# ompC (Outer membrane porin C), Escherichia coli [P06996]

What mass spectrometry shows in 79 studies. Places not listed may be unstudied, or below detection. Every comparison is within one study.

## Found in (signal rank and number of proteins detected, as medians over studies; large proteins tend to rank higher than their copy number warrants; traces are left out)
cultured cells (Escherichia coli with Escherichia phage hildybeyeler)  rank 1 of 2400 (1 study)
cultured cells (Escherichia coli with Escherichia virus T7)  rank 3 of 2700 (1 study)
cultured cells  rank 48 of 1700 (62 studies, middle half 15 to 290)
biofilm  rank 86 of 2100 (2 studies, 6 to 170)
cultured cells (Escherichia coli with Eggerthella lenta)  rank 78 of 1300 (1 study)
biofilm (Proteus mirabilis with Escherichia coli)  rank 530 of 5300 (1 study)
biofilm (Proteus mirabilis with Escherichia coli with Enterococcus faecalis)  rank 760 of 5700 (1 study)

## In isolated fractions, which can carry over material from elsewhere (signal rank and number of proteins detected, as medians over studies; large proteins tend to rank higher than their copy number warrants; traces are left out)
cultured cells, membrane vesicles, gradient fraction 6  rank 3 of 2000 (1 study)
cultured cells, membrane vesicles, gradient fraction 8  rank 3 of 2000 (1 study)
cultured cells, membrane vesicles  rank 3 of 1500 (1 study)
cultured cells, membrane vesicles, gradient fraction 10  rank 3 of 1100 (1 study)
cultured cells, membrane vesicles, gradient fraction 7  rank 4 of 2000 (1 study)
cultured cells, membrane vesicles, gradient fraction 11  rank 4 of 1900 (1 study)
cultured cells, extracellular vesicles  rank 4 of 660 (2 studies)
cultured cells, outer membrane vesicles  rank 3 of 210 (1 study)
colony biofilm, outer membrane and extracellular matrix  rank 6 of 610 (1 study)
cultured cells, membrane vesicles, gradient fraction 5  rank 12 of 2000 (1 study)
cultured cells, inclusion bodies  rank 10 of 1100 (1 study)
cultured cells, membranes  rank 20 of 1600 (2 studies, 4 to 37)
cultured cells, biomineralized gold nanoparticles  rank 12 of 230 (1 study)
cultured cells, membrane vesicles, gradient fraction 4  rank 37 of 2000 (1 study)
cultured cells, OOPS interphase  rank 37 of 1100 (1 study)
cultured cells, protein aggregates  rank 66 of 2400 (1 study)
culture medium (Escherichia phage lambda with Escherichia coli)  rank 120 of 1500 (1 study)
cultured cells, outer membrane  rank 71 of 400 (1 study)
cultured cells, insoluble fraction  rank 190 of 2000 (2 studies, 16 to 360)
cultured cells, Tris/SDS-soluble fraction  rank 130 of 650 (1 study)
cultured cells, soluble high molecular weight fraction  rank 360 of 1800 (1 study)

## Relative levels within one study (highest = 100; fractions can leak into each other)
fractions of cultured cells: membrane vesicles 100, membrane vesicles, gradient fraction 8 93, membrane vesicles, gradient fraction 10 91, membrane vesicles, gradient fraction 11 66, down to membrane vesicles, gradient fraction 2 8
fractions of cultured cells: Tris/SDS-soluble fraction 100, Tris/Triton X-100-soluble fraction 18, Tris-soluble fraction 3

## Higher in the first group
TMN vs water control — biofilms of Escherichia coli strain Ec223 — 1.7x (n=4)
norvaline added vs no addition, editing-deficient IleRS with clpB deletion — Escherichia coli K-12 cells — 1.8x (n=4)
norvaline added vs no addition, editing-deficient IleRS — Escherichia coli K-12 cells — 2x (n=4)
periplasmic hGH production (DsbA signal peptide) vs empty vector — Escherichia coli W3110 Δrha cells carrying a rhamnose-inducible expression vector, grown in LB — 3.8x (n=3)
periplasmic hGH production (OmpA signal peptide) vs empty vector — Escherichia coli W3110 Δrha cells carrying a rhamnose-inducible expression vector, grown in LB — 2.3x (n=3)
early stationary phase vs exponential phase — Escherichia coli K-12 DH5α cells grown in M9LB medium — 2.1x (n=3)
RNase digestion vs no RNase — OOPS interphase (protein-RNA adducts) from UV-cross-linked Escherichia coli cells — 1.9x (n=4)
nitroxoline-resistant mutant M1 vs wild type — Escherichia coli ATCC 25922 grown to early stationary phase in Mueller-Hinton broth — 3.3x (n=4)
nitroxoline-resistant mutant M7 vs wild type — Escherichia coli ATCC 25922 grown to early stationary phase in Mueller-Hinton broth — 1.9x (n=4)
nitroxoline-resistant mutant M10 vs wild type — Escherichia coli ATCC 25922 grown to early stationary phase in Mueller-Hinton broth — 1.9x (n=4)
5x rnpA49 amplification vs rnpA49 parent, both at 40 C — Escherichia coli K-12 MG1655 cultures — 1.8x (n=2)
evolved K4Me1 vs K4e parental strain — engineered formatotrophic Escherichia coli K4 strains — 2.3x (n=3)
evolved K4Me2 vs K4e parental strain — engineered formatotrophic Escherichia coli K4 strains — 2.9x (n=3)
tolC ybjP double deletion vs wild type, exponential phase — Escherichia coli BW25113 cells grown in Mueller Hinton broth, exponential phase — 1.8x (n=3)
lyophilized vs flash-frozen cell pellets before bead-beating — cultured Escherichia coli K-12 MG1655 cells grown in LB broth — 5.1x (n=5)

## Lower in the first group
CP4-57 prophage deletion vs wild type, both with pMW118 vector — Escherichia coli BW25113 cultures carrying the pMW118 vector — 1.9x (n=3)
CP4-57 prophage deletion vs wild type, mid-log in LB — Escherichia coli MG1655 cultures — 1.5x (n=3)
ssrA deletion vs wild type, mid-log in LB — Escherichia coli MG1655 cultures — 1.8x (n=3)
human serum vs RPMI medium, 2 h — Escherichia coli clinical strain MS14387 cells — 1.6x (n=6)
fur deletion vs wild type, anaerobic growth — Escherichia coli K-12 MG1655 cells grown in MOPS glucose minimal medium — 3.3x (n=3)
fur ryhB double deletion vs wild type, anaerobic growth — Escherichia coli K-12 MG1655 cells grown in MOPS glucose minimal medium — 2.7x (n=3)
aerobic vs anaerobic growth, wild type — Escherichia coli K-12 MG1655 cells grown in MOPS glucose minimal medium — 2x (n=3)
2,2'-dipyridyl (iron chelation) vs no chelator, in tusA deletion — Escherichia coli BW25113 cells grown anaerobically in LB with nitrate — 1.6x (n=3)
glucose plus casamino acids vs glucose only, wild type — Escherichia coli BW25113 cells grown in M9 minimal medium — 2.2x (n=3)

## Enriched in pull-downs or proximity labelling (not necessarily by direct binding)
HRP-coated E. coli phagosome labeling vs unlabeled E. coli control — phagosome lumen proximity-labeling pull-downs from immortalized mouse bone marrow-derived macrophages — quantified only in HRP E. coli (n=3)

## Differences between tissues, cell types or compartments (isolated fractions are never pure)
Tris/Triton X-100-soluble fraction vs Tris-soluble fraction — Escherichia coli K-12 MG1655 cells grown in LB to early stationary phase — 8.6x higher (n=3)
Tris/SDS-soluble fraction vs Tris-soluble fraction — Escherichia coli K-12 MG1655 cells grown in LB to early stationary phase — 32x higher (n=3)
outer membrane vesicles vs parent whole bacteria — Escherichia coli cultured cells — 86x higher (n=3)